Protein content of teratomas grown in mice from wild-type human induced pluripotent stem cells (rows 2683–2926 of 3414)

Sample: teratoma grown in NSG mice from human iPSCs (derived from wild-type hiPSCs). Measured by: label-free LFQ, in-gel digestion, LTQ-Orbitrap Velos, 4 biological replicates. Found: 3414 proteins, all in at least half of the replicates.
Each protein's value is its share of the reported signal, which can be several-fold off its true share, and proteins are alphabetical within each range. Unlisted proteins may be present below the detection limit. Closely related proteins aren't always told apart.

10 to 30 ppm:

| gene name | protein name |
| --- | --- |
| AAR2 | Protein AAR2 homolog |
| ABCC1 | Multidrug resistance-associated protein 1 |
| ADGRL2 | Adhesion G protein-coupled receptor L2 |
| ADPGK | ADP-dependent glucokinase |
| AGA | N(4)-(beta-N-acetylglucosaminyl)-L-asparaginase |
| AGPAT1 | 1-acyl-sn-glycerol-3-phosphate acyltransferase alpha |
| AGRN | Agrin |
| AHCTF1 | Protein ELYS |
| AKAP13 | A-kinase anchor protein 13 |
| AKAP9 | A-kinase anchor protein 9 |
| ALCAM | CD166 antigen |
| ALDH4A1 | Delta-1-pyrroline-5-carboxylate dehydrogenase, mitochondrial |
| ANAPC1 | Anaphase-promoting complex subunit 1 |
| ANPEP | Aminopeptidase N |
| ARL15 | ADP-ribosylation factor-like protein 15 |
| ARMC1 | Armadillo repeat-containing protein 1 |
| ARRB1 | Beta-arrestin-1 |
| ASAP2 | Arf-GAP with SH3 domain, ANK repeat and PH domain-containing protein 2 |
| ASCC3 | Activating signal cointegrator 1 complex subunit 3 |
| ATXN2L | Ataxin-2-like protein |
| BABAM1 | BRISC and BRCA1-A complex member 1 |
| BARGIN/SH3BP1 | Bargin |
| BIRC6 | Dual E2 ubiquitin-conjugating enzyme/E3 ubiquitin-protein ligase BIRC6 |
| BTAF1 | TATA-binding protein-associated factor 172 |
| C11orf68 | UPF0696 protein C11orf68 |
| CACNA2D1 | Voltage-dependent calcium channel subunit alpha-2/delta-1 |
| CASTOR2 | Cytosolic arginine sensor for mTORC1 subunit 2 |
| CCDC12 | Coiled-coil domain-containing protein 12 |
| CCDC88A | Girdin |
| CCS | Copper chaperone for superoxide dismutase |
| CD9 | CD9 antigen |
| CDC42BPB | Serine/threonine-protein kinase MRCK beta |
| CDC42EP5 | Cdc42 effector protein 5 |
| CDH11 | Cadherin-11 |
| CDH13 | Cadherin-13 |
| CDK5RAP3 | CDK5 regulatory subunit-associated protein 3 |
| CDKN2AIP | CDKN2A-interacting protein |
| CEBPZ | CCAAT/enhancer-binding protein zeta |
| CELF1 | CUGBP Elav-like family member 1 |
| CEMIP2 | Cell surface hyaluronidase CEMIP2 |
| CHD1 | Chromodomain-helicase-DNA-binding protein 1 |
| CHD1L | Chromodomain-helicase-DNA-binding protein 1-like |
| CLASP2 | CLIP-associating protein 2 |
| CLIP2 | CAP-Gly domain-containing linker protein 2 |
| CMAS | N-acylneuraminate cytidylyltransferase |
| CMTR1 | Cap-specific mRNA (nucleoside-2'-O-)-methyltransferase 1 |
| CNEP1R1 | Nuclear envelope phosphatase-regulatory subunit 1 |
| COMMD10 | COMM domain-containing protein 10 |
| COMMD5 | COMM domain-containing protein 5 |
| CPS1 | Carbamoyl-phosphate synthase [ammonia], mitochondrial |
| CRB2 | Protein crumbs homolog 2 |
| CRYGD | Gamma-crystallin D |
| CUL2 | Cullin-2 |
| CYB5B | Cytochrome b5 type B |
| CYFIP2 | Cytoplasmic FMR1-interacting protein 2 |
| DDA1 | DET1- and DDB1-associated protein 1 |
| DHRS1 | Dehydrogenase/reductase SDR family member 1 |
| DHX16 | Pre-mRNA-splicing factor ATP-dependent RNA helicase DHX16 |
| DIAPH1 | Protein diaphanous homolog 1 |
| DICER1 | Endoribonuclease Dicer |
| DIPK2A | Divergent protein kinase domain 2A |
| DNPEP | Aspartyl aminopeptidase |
| DPH5 | Diphthine methyl ester synthase |
| DYNC2H1 | Cytoplasmic dynein 2 heavy chain 1 |
| DYNLT3 | Dynein light chain Tctex-type 3 |
| EBP | 3-beta-hydroxysteroid-Delta(8),Delta(7)-isomerase |
| EDC3 | Enhancer of mRNA-decapping protein 3 |
| EIF4E2 | Eukaryotic translation initiation factor 4E type 2 |
| EIF4EBP2 | Eukaryotic translation initiation factor 4E-binding protein 2 |
| ELP3 | Elongator complex protein 3 |
| EPHX1 | Epoxide hydrolase 1 |
| ERMP1 | Endoplasmic reticulum metallopeptidase 1 |
| ESYT2 | Extended synaptotagmin-2 |
| EXOC6B | Exocyst complex component 6B |
| EXOG | Nuclease EXOG, mitochondrial |
| FADS2 | Acyl-CoA 6-desaturase |
| FANCI | Fanconi anemia group I protein |
| FNDC3A | Fibronectin type-III domain-containing protein 3A |
| FRG1 | Protein FRG1 |
| GAPVD1 | GTPase-activating protein and VPS9 domain-containing protein 1 |
| GATAD2B | Transcriptional repressor p66-beta |
| GBF1 | Golgi-specific brefeldin A-resistance guanine nucleotide exchange factor 1 |
| GIGYF2 | GRB10-interacting GYF protein 2 |
| GIT1 | ARF GTPase-activating protein GIT1 |
| GLS | Glutaminase kidney isoform, mitochondrial |
| GOLGB1 | Golgin subfamily B member 1 |
| GPC2 | Glypican-2 |
| GPHN | Gephyrin |
| GRSF1 | G-rich sequence factor 1 |
| GSTA4 | Glutathione S-transferase A4 |
| GXYLT1 | Glucoside xylosyltransferase 1 |
| HEXA | Beta-hexosaminidase subunit alpha |
| HMGN5 | High mobility group nucleosome-binding domain-containing protein 5 |
| HYI | Putative hydroxypyruvate isomerase |
| IBA57 | Iron-sulfur cluster assembly factor IBA57, mitochondrial |
| IGDCC4 | Immunoglobulin superfamily DCC subclass member 4 |
| IGF2 | Insulin-like growth factor 2 |
| IGFBP7 | Insulin-like growth factor-binding protein 7 |
| IMP3 | U3 small nucleolar ribonucleoprotein protein IMP3 |
| INPP1 | Inositol polyphosphate 1-phosphatase |
| INTS1 | Integrator complex subunit 1 |
| INTS4 | Integrator complex subunit 4 |
| IPO11 | Importin-11 |
| IPO8 | Importin-8 |
| IWS1 | Protein IWS1 homolog |
| KIFBP | KIF-binding protein |
| KRT14 | Keratin, type I cytoskeletal 14 |
| LARP1 | La-related protein 1 |
| LEMD2 | LEM domain-containing protein 2 |
| LIMA1 | LIM domain and actin-binding protein 1 |
| LRBA | Lipopolysaccharide-responsive and beige-like anchor protein |
| LRRC1 | Leucine-rich repeat-containing protein 1 |
| LSS | Lanosterol synthase |
| MAIP1 | m-AAA protease-interacting protein 1, mitochondrial |
| MARCKSL1 | MARCKS-related protein |
| MATN1 | Matrilin-1 |
| MCAM | Cell surface glycoprotein MUC18 |
| MCCC2 | Methylcrotonoyl-CoA carboxylase beta chain, mitochondrial |
| MCFD2 | Multiple coagulation factor deficiency protein 2 |
| MDC1 | Mediator of DNA damage checkpoint protein 1 |
| MECP2 | Methyl-CpG-binding protein 2 |
| MGMT | Methylated-DNA--protein-cysteine methyltransferase |
| MORF4L1 | Mortality factor 4-like protein 1 |
| MPG | DNA-3-methyladenine glycosylase |
| MPP2 | MAGUK p55 subfamily member 2 |
| MRPL48 | Large ribosomal subunit protein mL48 |
| MRPL52 | Large ribosomal subunit protein mL52 |
| MRPS18B | Small ribosomal subunit protein mS40 |
| MYH11 | Myosin-11 |
| MYO1D | Unconventional myosin-Id |
| NAGA | Alpha-N-acetylgalactosaminidase |
| NAGLU | Alpha-N-acetylglucosaminidase |
| NCBP2 | Nuclear cap-binding protein subunit 2 |
| NEDD4 | E3 ubiquitin-protein ligase NEDD4 |
| NEFL | Neurofilament light polypeptide |
| NELFE | Negative elongation factor E |
| NF1 | Neurofibromin |
| NIFK | MKI67 FHA domain-interacting nucleolar phosphoprotein |
| NIP7 | 60S ribosome subunit biogenesis protein NIP7 homolog |
| NIPBL | Nipped-B-like protein |
| NME4 | Nucleoside diphosphate kinase, mitochondrial |
| NOC2L | Nucleolar complex protein 2 homolog |
| NOL9 | Polynucleotide 5'-hydroxyl-kinase NOL9 |
| NOVA2 | RNA-binding protein Nova-2 |
| NR2C2AP | Nuclear receptor 2C2-associated protein |
| NRP1 | Neuropilin-1 |
| NUDCD2 | NudC domain-containing protein 2 |
| NUDCD3 | NudC domain-containing protein 3 |
| NUP214 | Nuclear pore complex protein Nup214 |
| OSBPL1A | Oxysterol-binding protein-related protein 1 |
| PANK4 | 4'-phosphopantetheine phosphatase |
| PDAP1 | 28 kDa heat- and acid-stable phosphoprotein |
| PDCL3 | Phosducin-like protein 3 |
| PDXP | Chronophin |
| PHF2 | Lysine-specific demethylase PHF2 |
| PI4KA | Phosphatidylinositol 4-kinase alpha |
| PIR | Pirin |
| PKN2 | Serine/threonine-protein kinase N2 |
| PLAA | Phospholipase A-2-activating protein |
| PLGRKT | Plasminogen receptor (KT) |
| PLXNA1 | Plexin-A1 |
| PML | Protein PML |
| PNKP | Bifunctional polynucleotide phosphatase/kinase |
| POLA1 | DNA polymerase alpha catalytic subunit |
| POLR3K | DNA-directed RNA polymerase III subunit RPC10 |
| PPIP5K2/PPIP5K1 | Inositol hexakisphosphate and diphosphoinositol-pentakisphosphate kinase 2 |
| PPP1R10 | Serine/threonine-protein phosphatase 1 regulatory subunit 10 |
| PPP1R9B | Neurabin-2 |
| PRIM1 | DNA primase small subunit |
| PRPH | Peripherin |
| PRTFDC1 | Phosphoribosyltransferase domain-containing protein 1 |
| PTPRF | Receptor-type tyrosine-protein phosphatase F |
| RAB31 | Ras-related protein Rab-31 |
| RAB38 | Ras-related protein Rab-38 |
| RABGAP1 | Rab GTPase-activating protein 1 |
| RABIF | Guanine nucleotide exchange factor MSS4 |
| RBM10 | RNA-binding protein 10 |
| RBM15B | Putative RNA-binding protein 15B |
| RELA | Transcription factor p65 |
| REPS1 | RalBP1-associated Eps domain-containing protein 1 |
| RNASEH2C | Ribonuclease H2 subunit C |
| RPRD2 | Regulation of nuclear pre-mRNA domain-containing protein 2 |
| RRP12 | RRP12-like protein |
| RTF1 | RNA polymerase-associated protein RTF1 homolog |
| RWDD4 | RWD domain-containing protein 4 |
| SAFB2 | Scaffold attachment factor B2 |
| SAMHD1 | Deoxynucleoside triphosphate triphosphohydrolase SAMHD1 |
| SCAMP3 | Secretory carrier-associated membrane protein 3 |
| SCFD2 | Sec1 family domain-containing protein 2 |
| SEC16A | Protein transport protein Sec16A |
| SEC24A | Protein transport protein Sec24A |
| SEC24B | Protein transport protein Sec24B |
| SELENOT | Thioredoxin reductase-like selenoprotein T |
| SENP6 | Sentrin-specific protease 6 |
| SFT2D3 | Vesicle transport protein SFT2C |
| SH3PXD2B | SH3 and PX domain-containing protein 2B |
| SLIT3 | Slit homolog 3 protein |
| SLK | STE20-like serine/threonine-protein kinase |
| SLTM | SAFB-like transcription modulator |
| SMAP2 | Stromal membrane-associated protein 2 |
| SMARCD1 | SWI/SNF-related matrix-associated actin-dependent regulator of chromatin subfamily D member 1 |
| SPART | Spartin |
| SPATS2L | SPATS2-like protein |
| SPTLC1 | Serine palmitoyltransferase 1 |
| SRGAP2/SRGAP2B/SRGAP2C | SLIT-ROBO Rho GTPase-activating protein 2 |
| SRP54 | Signal recognition particle subunit SRP54 |
| STAB1 | Stabilin-1 |
| STAM | Signal transducing adapter molecule 1 |
| STK4 | Serine/threonine-protein kinase 4 |
| STRN3 | Striatin-3 |
| TAB1 | TGF-beta-activated kinase 1 and MAP3K7-binding protein 1 |
| TATDN1 | Deoxyribonuclease TATDN1 |
| TBC1D9B | TBC1 domain family member 9B |
| THEM6 | Protein THEM6 |
| THOC3 | THO complex subunit 3 |
| TMEM205 | Transmembrane protein 205 |
| TMEM65 | Transmembrane protein 65 |
| TMSB4X | Thymosin beta-4 |
| TMTC3 | Protein O-mannosyl-transferase TMTC3 |
| TRIO | Triple functional domain protein |
| TRRAP | Transformation/transcription domain-associated protein |
| TUBGCP3 | Gamma-tubulin complex component 3 |
| TWIST1 | Twist-related protein 1 |
| TYMP | Thymidine phosphorylase |
| UBE2C | Ubiquitin-conjugating enzyme E2 C |
| UBE2G2 | Ubiquitin-conjugating enzyme E2 G2 |
| UBE3A | Ubiquitin-protein ligase E3A |
| UBE4B | Ubiquitin conjugation factor E4 B |
| UHRF1 | E3 ubiquitin-protein ligase UHRF1 |
| USP48 | Ubiquitin carboxyl-terminal hydrolase 48 |
| UTP14A | U3 small nucleolar RNA-associated protein 14 homolog A |
| UTP20 | Small subunit processome component 20 homolog |
| VPS35L | VPS35 endosomal protein-sorting factor-like |
| VWA5A | von Willebrand factor A domain-containing protein 5A |
| WDR11 | WD repeat-containing protein 11 |
| XPO4 | Exportin-4 |
| XRN1 | 5'-3' exoribonuclease 1 |
| YBX3 | Y-box-binding protein 3 |
| ZBTB8OS | Protein archease |
| ZC3H4 | Zinc finger CCCH domain-containing protein 4 |
| ZCCHC8 | Zinc finger CCHC domain-containing protein 8 |
| ZFR | Zinc finger RNA-binding protein |
| ZMYM3 | Zinc finger MYM-type protein 3 |
| ZNF185 | Zinc finger protein 185 |